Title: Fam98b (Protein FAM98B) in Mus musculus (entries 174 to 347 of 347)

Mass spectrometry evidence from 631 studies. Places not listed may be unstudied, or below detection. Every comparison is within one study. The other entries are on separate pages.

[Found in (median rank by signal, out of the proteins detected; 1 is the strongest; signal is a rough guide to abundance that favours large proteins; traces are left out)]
spinal cord macrophages: no. 2500 of 8400 (1 study)
Hoxb8 progenitor cells: no. 1900 of 4800 (1 study)
nucleus accumbens: no. 2000 of 5400 (1 study)
ileum: no. 2100 of 6100 (1 study)
cancer-associated fibroblasts: no. 2000 of 5500 (1 study)
thoracic aorta: no. 2400 of 7900 (1 study)
kidney: no. 2100 of 5800 (19 studies, middle half 1700 to 2500)
hippocampus: no. 1900 of 4700 (34 studies, middle half 1500 to 2000)
lung neutrophils: no. 1700 of 4000 (2 studies, 1400 to 2100)
MutuDC cells: no. 2200 of 6400 (1 study)
RAW264.7 cells (Mus musculus with Streptococcus suis): no. 1500 of 2800 (1 study)
subcutaneous adipose tissue: no. 2600 of 8700 (1 study)
renal proximal tubule cells: no. 1300 of 2000 (1 study)
cortical astrocytes: no. 2300 of 6500 (1 study)
striatum: no. 2100 of 5700 (7 studies, 1100 to 2700)
reprogrammed hepatocytes: no. 1800 of 3800 (1 study)
blood basophils: no. 1700 of 3700 (1 study)
cortex: no. 1800 of 4200 (3 studies, 1800 to 2200)
visceral adipose tissue: no. 2700 of 8700 (1 study)
circle of Willis: no. 1800 of 4000 (1 study)
small intestine: no. 2200 of 6000 (2 studies, 2000 to 2400)
lymph node T cells: no. 2400 of 7000 (1 study)
tail tendon: no. 1400 of 2300 (1 study)
gastric epithelial cells: no. 1900 of 4400 (1 study)
proximal colon: no. 2200 of 5900 (1 study)
muscle: no. 1700 of 3500 (2 studies, 1400 to 2000)
bone marrow-derived dendritic cells: no. 1600 of 3200 (1 study)
hepatocytes: no. 2100 of 5300 (4 studies, 1700 to 2600)
distal colon: no. 2200 of 6000 (1 study)
Hepa 1-6 cells: no. 2300 of 6100 (2 studies, 2200 to 2400)
NCU10K cells: no. 1700 of 3600 (1 study)
alveolar macrophages: no. 1900 of 4000 (1 study)
kidney tubules: no. 2300 of 6100 (2 studies, 2100 to 2500)
preosteoclasts: no. 2200 of 5600 (1 study)
intestinal epithelial cells: no. 2500 of 7300 (1 study)
gonadal adipose tissue: no. 2400 of 6400 (1 study)
blood myeloid cells: no. 2300 of 6000 (1 study)
lung: no. 2300 of 6000 (16 studies, middle half 1900 to 2700)
bone marrow neutrophils: no. 1900 of 4000 (3 studies, 1800 to 2100)
AML12 cells: no. 1900 of 4100 (3 studies, 1300 to 2000)
quadriceps muscle: no. 2000 of 4200 (2 studies, 1200 to 2800)
colon epithelial cells: no. 2300 of 5800 (4 studies, 1400 to 3700)
BMA3.1A7 cells: no. 2300 of 5500 (1 study)
sublingual gland: no. 1900 of 3900 (1 study)
N9 microglia: no. 2400 of 6300 (1 study)
aorta: no. 2000 of 4400 (3 studies, 2000 to 2800)
kidney abscess (Mus musculus with Staphylococcus aureus): no. 1400 of 2100 (1 study)
adipose tissue: no. 2500 of 6500 (1 study)
motor cortex: no. 1400 of 2100 (1 study)
subcutaneous white adipose tissue: no. 2400 of 6100 (3 studies, 2300 to 3400)
intestinal organoids: no. 2100 of 4600 (3 studies, 1800 to 2200)
Th17 cells: no. 2100 of 4600 (2 studies, 1500 to 2800)
submandibular gland: no. 2000 of 3900 (1 study)
tibialis anterior muscle: no. 1700 of 3000 (1 study)
lens fiber cells: no. 1600 of 2300 (1 study)
sciatic nerve: no. 2600 of 6400 (5 studies, 1800 to 3700)
pancreatic cancer organoids: no. 2300 of 5100 (1 study)
pancreas: no. 2800 of 7400 (2 studies, 2700 to 3000)
liver: no. 2400 of 5200 (66 studies, middle half 2100 to 2800)
3T3-L1 adipocytes: no. 1800 of 3000 (1 study)
cortico-hippocampal neurons: no. 2000 of 3800 (1 study)
primary hepatocytes: no. 2300 of 4900 (2 studies, 1900 to 2800)
diaphragm: no. 2600 of 6100 (1 study)
left ventricle: no. 2400 of 4900 (4 studies, 1700 to 2800)
heart left ventricle: no. 2400 of 5000 (3 studies, 2300 to 2800)
synovial fluid cells: no. 1900 of 3100 (1 study)
brown adipose tissue: no. 2600 of 6000 (5 studies, 2000 to 3600)
cardiomyocytes: no. 2600 of 5800 (2 studies, 2500 to 2800)
peripheral nerve: no. 1900 of 2900 (1 study)
spinal cord: no. 2000 of 3400 (4 studies, 1400 to 2600)
MH22a cells: no. 2800 of 6300 (1 study)
spleen T cells: no. 2100 of 3300 (1 study)
pericytes: no. 2600 of 5000 (1 study)
small intestine epithelium: no. 2400 of 4200 (2 studies, 2200 to 2500)
IMG microglial cells: no. 3200 of 7700 (2 studies, 3000 to 3300)
Hoxb8-derived neutrophils: no. 2300 of 3900 (1 study)
right ventricle: no. 2600 of 4900 (3 studies, 1700 to 2600)
skeletal muscle: no. 2200 of 3700 (8 studies, middle half 1900 to 2400)
cecum: no. 2400 of 4200 (1 study)
gastrocnemius muscle: no. 2400 of 4100 (3 studies, 1400 to 2700)
soleus muscle: no. 2600 of 4900 (4 studies, 1900 to 2800)
back skin: no. 2300 of 3600 (1 study)
heart: no. 2600 of 4600 (17 studies, middle half 2200 to 2800)
epididymal white adipose tissue: no. 2900 of 5500 (4 studies, 1800 to 3700)
bone marrow monocytes: no. 2500 of 4100 (1 study)
colon (Mus musculus with Citrobacter rodentium): no. 2700 of 4700 (1 study)
MIN6 cells: no. 3000 of 5600 (2 studies, 1800 to 4200)
forepaw: no. 2400 of 3500 (1 study)
forearm bone: no. 3200 of 6400 (1 study)
osteoclasts: no. 2400 of 3500 (1 study)
blastocyst: no. 2700 of 4400 (3 studies, 1600 to 3000)
liver endothelial cells: no. 2600 of 4100 (1 study)
cultured hippocampal neurons: no. 2800 of 4400 (1 study)
femur: no. 3400 of 6200 (1 study)
pelvis: no. 3400 of 6100 (1 study)
liver-recruited macrophages: no. 3000 of 4600 (1 study)
calvaria: no. 3000 of 4600 (1 study)
mammary xenograft tumor (Homo sapiens with Mus musculus): no. 4500 of 8100 (1 study)

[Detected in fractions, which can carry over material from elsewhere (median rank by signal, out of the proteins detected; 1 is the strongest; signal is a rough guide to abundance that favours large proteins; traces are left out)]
early differentiated embryonic stem cells, chromatin: no. 440 of 4200 (1 study)
epiblast stem cells, chromatin: no. 460 of 4000 (1 study)
kidney, nuclear extract: no. 760 of 7200 (1 study)
liver, nuclear extract: no. 740 of 6500 (1 study)
retina, membranes: no. 640 of 4200 (1 study)
embryonic stem cells, chromatin: no. 620 of 3500 (3 studies, 450 to 800)
forebrain excitatory neurons, nucleus: no. 510 of 2100 (1 study)
iKras PDAC cells, RNA-bound proteins (OOPS interface): no. 570 of 2600 (1 study)
mesothelial cells, membranes: no. 900 of 6000 (1 study)
J774 macrophages, light membranes: no. 660 of 3100 (1 study)
lung, nuclear extract: no. 1000 of 7400 (1 study)
bone marrow, cytoplasm: no. 1000 of 7300 (1 study)
C2C12 cells, cytoplasm: no. 1000 of 6900 (1 study)
pachytene/diplotene/diakinesis spermatocytes, chromatin: no. 570 of 2000 (1 study)
frontal cortex, synaptosomes: no. 720 of 3000 (1 study)
mesothelial cells, cytosol: no. 850 of 4200 (1 study)
RAW264.7 cells, phagosomes: no. 730 of 2800 (1 study)
cerebral cortex, cytosol: no. 1200 of 8200 (1 study)
brain, pericentric heterochromatin: no. 760 of 2800 (1 study)
embryonic stem cells, nuclear extract: no. 870 of 3200 (2 studies, 800 to 940)
hippocampus, cytosol: no. 1400 of 7800 (1 study)
brain, nucleus: no. 890 of 3100 (1 study)
pancreas, soluble fraction: no. 1000 of 4000 (1 study)
embryonic stem cells, nucleus: no. 1100 of 4200 (3 studies, 700 to 1500)
stem cells, chromatin: no. 1200 of 4600 (1 study)
heart left ventricle, soluble fraction: no. 1400 of 5500 (1 study)
C2C12 cells, nucleus: no. 1500 of 5800 (1 study)
cortical neuron soma, soma: no. 1500 of 5800 (1 study)
brain microvessels, microvascular fragments: no. 2200 of 9100 (1 study)
bone marrow, membranes: no. 2300 of 8900 (1 study)

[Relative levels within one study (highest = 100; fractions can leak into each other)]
podocytes 100, mesangial cells 88, glomerular endothelial cells 46
blastocyst 100, morula 75, 8-cell embryo 62, 4-cell embryo 46, down to late 1-cell embryo 24
microglia 100, cultured microglia 28, BV-2 cells 24
brain 100, spleen 84, bone marrow 83, stomach 68, down to heart 32
paw skin 100, dorsal root ganglion 57, dorsal spinal cord 52, sciatic nerve 26
fractions of neural stem cells: cytosol 100, whole 57, nucleus 48
cerebellum 100, olfactory bulb 73, hippocampus 61, frontal cortex 57, down to striatum 50
fractions of 4T1 cells: large extracellular vesicles 100, small extracellular vesicles 99, blebbisomes 75, 2800 g pellet 73, down to motile vesicles 39

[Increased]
blastocyst vs full-grown oocyte — blastocysts from C57BL/6J female x PWK/PhJ male mice, cultured in vitro from 8-cell embryos vs full-grown oocytes of C57BL/6J female mice — quantified only in Blastocyst (n=2)
unilateral ureteral obstruction vs sham operation — kidney of adult mice — 2.7x (n=5)
Pkd1nl/nl vs wild type — extracted fraction of kidneys from mice — quantified only in Pkd1 nl/nl (n=4)
24 h 2D culture of primary hepatocytes vs whole liver — primary hepatocytes isolated from liver of adult male C57BL/6NTac mice and 2D-cultured vs liver of adult male C57BL/6NTac mice — 2.4x (n=8)

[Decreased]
anti-IgM + anti-CD40 + IL-4 (40 h) vs naive — B cells purified from lymph nodes of adult C57BL/6 mice — 1.5x (n=3)
anti-IgM + IL-4 (40 h) vs naive — B cells purified from lymph nodes of adult C57BL/6 mice — 1.6x (n=3)
voluntary wheel running vs sedentary, female mice at ZT4 — biceps femoris muscle of young mice — 1.6x (n=3)
Lrrc58 siRNA B vs scramble siRNA — primary hepatocytes isolated from mouse liver, cultured — 1.5x (n=5)
high-fat diet-induced obesity vs chow-fed control — inguinal white adipose tissue of adult male C57BL/6J mice — 1.8x (n=5)
osmotic stress (sucrose 450 mosm/L, 24 h) vs control medium, both Bpgm knockdown — mouse embryonic fibroblast (MEF) cells — 1.8x (n=5)
RNF185 shRNA knockdown vs empty pLKO vector control — mouse prostate cancer MPC3 cells — 1.5x (n=3)
postnatal day 10 vs day 5 — oocytes isolated from mouse ovaries — 1.7x (n=6)
postnatal day 15 vs day 10 — oocytes isolated from mouse ovaries — 3.9x (n=6)
beta-cell Vps41 knockout vs floxed control — pancreatic islets of female mice — 1.6x (n=3)

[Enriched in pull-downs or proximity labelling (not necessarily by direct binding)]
AP-2 alpha immunoprecipitation vs control IgG immunoprecipitation — anti-AP-2 alpha and control IgG immunoprecipitates from cerebellum of 8-week-old wild-type mice — quantified only in AP-2 alpha IP (n=4)
5' triphosphate ssRNA vs 5' hydroxyl ssRNA — nucleic acid affinity pull-downs from lysates of mouse RAW 264.7 macrophages — 3.2x (n=4)
R3 peptide pull-down vs A3 control peptide pull-down — pull-downs with biotinylated peptides from sciatic nerve axoplasm of mice — quantified only in R3 peptide (n=3)

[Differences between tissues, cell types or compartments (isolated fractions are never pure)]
MoVes vs small EVs — extracellular vesicles from mouse 4T1 breast cancer cells — 2.3x lower (n=3)
MoVes vs large EVs — extracellular vesicles from mouse 4T1 breast cancer cells — 3x lower (n=3)
brain capillary fraction vs whole brain lysate — Mus musculus — 2.7x lower (n=4)
cerebellum vs hippocampus, males — Mus musculus synaptic membranes — 1.7x higher (n=4)
cerebellum vs frontal cortex — Mus musculus — 1.7x higher (n=8)
GFP-positive interneurons vs GFP-negative cells, both from sham mice — Mus musculus — 2.3x higher (n=6)
GFP-positive interneurons vs GFP-negative cells, both sham — Mus musculus — 1.7x higher (n=6)
dentate gyrus granule cells vs CA pyramidal cells — Mus musculus — 2.8x higher (n=2)
BFP-positive vs reporter-negative cells — FACS-sorted cells from mouse embryonic stem cell-derived gastruloids — 1.5x lower (n=3)
kidney vs brain — Mus musculus — 1.3x lower (n=2)
liver vs brain — Mus musculus — 1.5x lower (n=2)
lung vs liver — Mus musculus membranes — 11x lower (n=3)
lung vs liver, ZT7 — Mus musculus nuclear extract — 1.7x lower (n=3)
mesangial cells vs endothelial cells — Mus musculus — 1.9x higher (n=5)
nucleus vs cytosol — mouse neural stem cells — 2.1x lower (n=4)
podocytes vs endothelial cells — Mus musculus — 2.1x higher (n=5)
outer nuclear layer vs photoreceptor segments, in control mice — Mus musculus — 4.2x higher (n=6)
epithelial cell-enriched fraction vs whole jejunum tissue — Mus musculus — 1.8x lower (n=9)
TIS vs parental cell lysate — Mus musculus T-cell blasts — 5.1x lower (n=3)
exosomes vs parental cell lysate — Mus musculus T-cell blasts — 4.2x lower (n=3)
exosomes vs parental cell lysate — Mus musculus T-cell blasts — 2.6x lower (n=3)